**Mus musculus Unc119b (Protein unc-119 homolog B) [Q8C4B4]**

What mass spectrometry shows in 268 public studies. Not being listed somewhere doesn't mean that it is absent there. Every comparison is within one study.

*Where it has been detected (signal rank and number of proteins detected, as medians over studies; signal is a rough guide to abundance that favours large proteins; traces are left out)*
* MutuDC cells  #1100 of 6400 (1 study)
* activated splenocytes  #1200 of 5000 (1 study)
* podocytes  #1500 of 7400 (1 study)
* spinal cord stem cell cultures  #1500 of 7700 (1 study)
* morula  #1400 of 4300 (2 studies, 1200 to 1600)
* blastocyst  #1500 of 5200 (2 studies, 1300 to 1700)
* γδT17 cells  #1700 of 6100 (1 study)
* spermatogonia  #1700 of 5900 (2 studies, 1000 to 2300)
* T cells  #1800 of 6100 (3 studies, 1700 to 4100)
* ovary  #2000 of 7900 (1 study)
* spinal cord neural stem cells  #1700 of 5400 (1 study)
* hepatoma cells  #2200 of 8600 (1 study)
* retinal progenitor cells  #1600 of 4700 (1 study)
* Hepa 1-6 cells  #1900 of 6100 (2 studies, 1800 to 2000)
* natural killer cells  #1700 of 4600 (2 studies, 1500 to 1800)
* Ba/F3 cells  #1800 of 4900 (1 study)
* C2C12 cells  #2000 of 6100 (2 studies, 500 to 3400)
* LM3 cells  #1900 of 5800 (1 study)
* small cell lung cancer cells  #1900 of 5700 (1 study)
* gonadal adipose tissue  #2000 of 6400 (1 study)
* mIMCD-3 cells  #1900 of 5100 (2 studies, 1500 to 2200)
* cytotoxic T cells  #2100 of 6600 (5 studies, 1000 to 3400)
* MEF cells  #1900 of 5100 (1 study)
* cancer-associated fibroblasts  #2000 of 5500 (1 study)
* CD8+ T cells  #2300 of 6800 (10 studies, middle half 1700 to 3200)
* subcutaneous white adipose tissue  #2200 of 6100 (1 study)
* pancreatic epithelial cells  #2000 of 5400 (1 study)
* large intestine  #2400 of 7300 (1 study)
* C2C12 myotubes  #1800 of 3600 (1 study)
* embryonic cerebral cortex  #2300 of 6200 (2 studies, 2200 to 2400)
* pre-B cells  #1600 of 3000 (2 studies, 1100 to 2100)
* CGR8 cells  #2300 of 6000 (1 study)
* adipose tissue  #2400 of 6500 (1 study)
* late 2-cell embryo  #2200 of 5200 (2 studies, 1500 to 2800)
* lens fiber cells  #1500 of 2400 (1 study)
* bone marrow  #2400 of 6200 (1 study)
* glomerular endothelial cells  #1900 of 4000 (1 study)
* glomerulus  #2700 of 7400 (2 studies, 1700 to 3600)
* Pfa1 cells  #2000 of 4100 (1 study)
* MIN6 cells  #2900 of 8300 (1 study)
* aorta  #2100 of 4600 (2 studies, 2000 to 2300)
* thymus  #2800 of 7800 (3 studies, 1900 to 3200)
* naive CD8+ T cells  #2100 of 4300 (1 study)
* kidney tubules  #2500 of 6100 (2 studies, 2200 to 2800)
* head  #2500 of 5800 (1 study)
* lung  #2700 of 6800 (10 studies, middle half 2200 to 3400)
* gastruloids  #2300 of 5000 (1 study)
* embryonic fibroblasts  #2600 of 6400 (17 studies, middle half 2300 to 3300)
* spleen T cells  #1900 of 3300 (1 study)
* brown adipose tissue  #2600 of 6000 (4 studies, 2200 to 3500)
* BV-2 cells  #3000 of 8100 (1 study)
* spleen  #2800 of 7000 (10 studies, middle half 2400 to 3400)
* pancreas  #3000 of 7900 (1 study)
* CLU177 cells  #2200 of 4100 (1 study)
* embryonic stem cells  #2500 of 5300 (20 studies, middle half 2200 to 3000)
* CD4+ T cells  #2900 of 7100 (7 studies, 1700 to 4000)
* kidney  #2600 of 5900 (13 studies, middle half 2200 to 2700)
* cortical neurons  #2500 of 5500 (4 studies, 2100 to 3200)
* neural stem cells  #2200 of 4000 (3 studies, 1900 to 2900)
* pancreatic cancer organoids  #2500 of 5100 (1 study)
* Th17 cells  #2400 of 4600 (2 studies, 1500 to 3300)
* kidney glomerulus  #3300 of 8800 (1 study)
* bone marrow-derived dendritic cells  #2000 of 3200 (1 study)
* neocortex  #2600 of 5100 (1 study)
* nucleus pulposus  #2300 of 4300 (1 study)
* kidney medullary cells  #2300 of 4200 (1 study)
* pancreatic cancer cells  #3100 of 7100 (1 study)
* pluripotent stem cells  #3000 of 7000 (1 study)
* lung tumor  #2600 of 5000 (2 studies, 2500 to 2700)
* activated B cells  #3200 of 7800 (2 studies, 2600 to 3800)
* AML12 cells  #2300 of 4100 (3 studies, 2200 to 2400)
* spermatocytes  #3100 of 7000 (1 study)
* cortical cultures (Mus musculus with Human alphaherpesvirus 1)  #2400 of 4100 (1 study)
* lung fibroblasts  #3100 of 7100 (1 study)
* bone marrow pro/pre-B cells  #2400 of 4200 (1 study)
* lymph node T cells  #3100 of 7000 (1 study)
* intestine  #3400 of 7800 (2 studies, 2700 to 4000)
* tenocytes  #3000 of 6200 (1 study)
* neuroblastoma tumor  #3500 of 8200 (2 studies, 2400 to 4500)
* stomach  #3400 of 7700 (3 studies, 3100 to 3800)
* astrocytes  #3200 of 6800 (2 studies, 2900 to 3500)
* submandibular gland  #2300 of 3600 (1 study)
* glomeruli  #3800 of 9700 (1 study)
* brain  #3400 of 7700 (4 studies, 2700 to 6600)
* T-cell blasts  #2500 of 4100 (1 study)
* GT1-7 cells  #2400 of 3700 (1 study)
* lung adenocarcinoma cells  #2900 of 5500 (1 study)
* naive CD4+ T cells  #2600 of 4200 (2 studies, 2500 to 2600)
* B cells  #3300 of 6800 (2 studies, 2800 to 3700)
* RAW264.7 cells  #3000 of 5700 (2 studies, 2300 to 3700)
* sciatic nerve  #3300 of 6700 (4 studies, 2200 to 4400)
* cultured microglia  #3400 of 7000 (1 study)
* spinal cord macrophages  #3700 of 8400 (1 study)
* spleen B cells  #3100 of 5900 (2 studies, 2900 to 3300)
* paw skin  #3400 of 6900 (2 studies, 3100 to 3700)
* peritoneal macrophages  #3400 of 6800 (1 study)
* LLC cells  #3000 of 5500 (1 study)
* cortical cultures  #2700 of 4200 (1 study)
* visceral adipose tissue  #3300 of 6300 (2 studies, 2500 to 4100)
* brain endothelial cells  #3300 of 6400 (2 studies, 3000 to 3700)
* KP-1 cells  #2500 of 3600 (1 study)
* pancreatic islets  #3800 of 8400 (3 studies, 3300 to 5300)
* testis  #3700 of 7800 (4 studies, 2100 to 5700)
* alveolar type 2 cells  #2600 of 3700 (1 study)
* forebrain  #3700 of 7600 (1 study)
* KPK cells  #2500 of 3700 (1 study)
* Th2 cells  #3600 of 7200 (2 studies, 3000 to 4200)
* pericytes  #3000 of 5000 (1 study)
* microglia  #3400 of 6300 (7 studies, 2800 to 4900)
* primary hepatocytes  #3000 of 4900 (2 studies, 3000 to 3100)
* embryo  #3300 of 5700 (1 study)
* anterior presomitic mesoderm  #3800 of 7500 (1 study)
* sublingual gland  #2700 of 3900 (1 study)
* MII oocytes  #3200 of 5200 (2 studies, 3100 to 3200)
* cardiomyocytes  #3200 of 5500 (1 study)
* subcutaneous adipose tissue  #3500 of 6200 (2 studies, 2600 to 4400)
* posterior presomitic mesoderm  #3800 of 7400 (1 study)
* colon  #4300 of 9400 (2 studies, 3800 to 4900)
* heart  #3300 of 5400 (4 studies, 2200 to 4000)
* muscle stem cells  #3400 of 5900 (2 studies, 3400 to 3500)
* somites  #3900 of 7500 (1 study)
* fibroblasts  #3700 of 6400 (2 studies, 3200 to 4100)
* NIH-3T3 cells  #3800 of 6800 (2 studies, 2800 to 4700)
* mini-oocytes  #3600 of 6000 (1 study)
* IMG microglial cells  #4100 of 7700 (2 studies, 3500 to 4600)
* marginal zone B cells  #3300 of 4900 (1 study)
* splenic marginal zone B cells  #3300 of 4900 (1 study)
* round spermatids  #3700 of 6100 (2 studies, 3100 to 4200)
* AML cells  #3500 of 5600 (1 study)
* liver  #3800 of 6400 (21 studies, middle half 3300 to 4300)
* calvarial osteoblasts  #3300 of 4800 (1 study)
* bone marrow-derived macrophages  #3900 of 6400 (4 studies, 3400 to 4400)
* hippocampus  #4100 of 7000 (6 studies, 3500 to 4800)
* activated CD4+ T cells  #3400 of 4800 (1 study)
* E0771 cells  #3800 of 6000 (1 study)
* primary myoblasts  #3800 of 6000 (1 study)
* hepatocytes  #4400 of 7700 (2 studies, 3500 to 5200)
* thoracic aorta  #4500 of 7900 (1 study)
* skeletal muscle  #4100 of 6500 (3 studies, 2100 to 4900)
* BMA3.1A7 cells  #3800 of 5500 (1 study)
* B16 cells  #3800 of 5600 (1 study)
* dorsal root ganglion  #4900 of 8800 (2 studies, 4600 to 5200)
* immortalized bone marrow-derived macrophages  #4300 of 6300 (1 study)
* cortical astrocytes  #4400 of 6500 (1 study)
* embryo head  #4800 of 7400 (1 study)
* cerebral cortex  #4900 of 7800 (2 studies, 4300 to 5500)
* cerebellum  #4500 of 6500 (2 studies, 4100 to 4900)
* blood progenitor cells  #5100 of 8300 (1 study)
* cortex  #4600 of 6700 (1 study)
* ML-1 cells  #4800 of 7000 (1 study)
* striatum  #5800 of 8800 (1 study)
* primary neurons  #6300 of 9200 (1 study)

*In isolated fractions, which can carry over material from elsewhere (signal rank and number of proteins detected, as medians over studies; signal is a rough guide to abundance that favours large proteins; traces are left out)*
* bone marrow, cytoplasm  #1000 of 7300 (1 study)
* brain microvessels, microvascular fragments  #1600 of 9100 (1 study)
* bone marrow, membranes  #2200 of 8900 (1 study)
* kidney, nuclear extract  #2000 of 7200 (1 study)

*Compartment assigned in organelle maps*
* cytoplasm (UniProt gives cell projection and cilium)  liver

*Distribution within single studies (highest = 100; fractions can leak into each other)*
* glomerular endothelial cells 100, mesangial cells 39, podocytes 31
* 8-cell embryo 100, 4-cell embryo 89, morula 84, late 2-cell embryo 60, down to late 1-cell embryo 30
* kidney 100, liver 67, brain 49
* lung 100, kidney 70, gonadal adipose tissue 67, subcutaneous white adipose tissue 63, down to small intestine 36
* fractions of neural stem cells: cytosol 100, whole 56, nucleus 23

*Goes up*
* sorafenib vs DMSO [C2C12 mouse myotubes]: 1.7x (n=3)
* Usp30 knockout vs wild type, both restimulated with anti-CD3 for 4.5 h plus cycloheximide [in vitro activated cytotoxic T lymphocytes from mouse, maintained in IL-2]: 2.3x (n=4)
* day 3 vs day 0 of reprogramming, CYLD-deficient [mouse embryonic fibroblasts and early iPSC colonies during reprogramming with Yamanaka factors]: quantified only in KO day 3 (n=3)
* GLP-1RA vs vehicle [hypothalamus of male diet-induced obese C57BL/6J mice]: 1.9x (n=5)
* late 2-cell embryo vs late 1-cell embryo [mouse oocytes and preimplantation embryos]: 1.9x (n=3)
* hepatocyte-specific Atg7 knockout vs control [cytoplasmic fraction of livers from 3-month-old C57BL/6 mice]: 11x
* cerulein-induced acute pancreatitis vs sham [pancreas of mice]: 1.6x (n=6)
* round spermatids vs late diplotene spermatocytes [sorted male germ cells from mouse testis]: 1.8x (n=3)
* activated (CD11a-positive) vs control (CD11a-negative) CD4+ T cells, in wild-type mice [flow-sorted splenic CD4+ T cells from Plasmodium chabaudi-infected mice at day 6 of infection]: 2.4x (n=3)
* activated (CD11a-positive) vs control (CD11a-negative) CD4+ T cells, in P2rx7 knockout mice [flow-sorted splenic CD4+ T cells from Plasmodium chabaudi-infected mice at day 6 of infection]: 2.7x (n=3)

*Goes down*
* LPS + IL-4 stimulation vs naive [primary B cells from mouse lymph nodes, activated in culture]: 2.4x (n=3)
* activated vs naive [primary B cells from mouse lymph nodes]: 1.8x (n=3)
* anti-CD40 + IL-4 (40 h) vs naive [B cells purified from lymph nodes of adult C57BL/6 mice]: 1.6x (n=3)
* Compound 27 Elovl1 inhibitor (7 days) vs vehicle [membrane fraction of bone marrow cells from INR leukemic mice co-cultured with bone marrow endothelial cells]: 1.5x (n=3)
* 4 weeks vs 1 week of age [brain of C57BL/6J mice]: 1.8x (n=9)
* DSS colitis day 80 vs healthy [decellularized extracellular matrix of colon from mice]: 2.6x (n=5)
* Pam3CSK4 priming then transfected Kdo2-lipid A vs untreated [immortalized bone-marrow-derived macrophages from mice]: quantified only in Untreated (n=3)
* CpG vs mock [MutuDC dendritic cell line from mouse]: 1.6x (n=3)
* zygotene vs leptotene spermatocytes [sorted male germ cells from mouse testis]: 1.5x (n=3)
* early diplotene vs late pachytene spermatocytes [sorted male germ cells from mouse testis]: 1.6x (n=3)

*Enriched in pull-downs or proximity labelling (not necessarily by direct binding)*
* anti-DDX41 pull-down from wild-type vs IgG control pull-down [anti-DDX41 or IgG immunoprecipitates from mouse retina]: quantified only in WT DDX41 IP (n=4)

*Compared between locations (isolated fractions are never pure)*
* kidney vs brain [Mus musculus]: 2x higher (n=2)
* kidney vs liver, ZT4 [Mus musculus nuclear extract]: 4.2x higher (n=3)
* kidney vs liver, ZT7 [Mus musculus nuclear extract]: 3.4x higher (n=3)
* kidney vs liver, ZT10 [Mus musculus nuclear extract]: 3.3x higher (n=3)
* lung vs liver, ZT7 [Mus musculus nuclear extract]: 3x higher (n=3)
* mesangial cells vs endothelial cells [Mus musculus]: 2.5x lower (n=5)
* nucleus vs whole cell input [mouse neural stem cells]: 2.3x lower (n=4)
* nucleus vs cytosol [mouse neural stem cells]: 4.1x lower (n=4)
* pDC vs cDC1 [Mus musculus]: 2.8x lower (n=4)
* podocytes vs endothelial cells [Mus musculus]: 3.3x lower (n=5)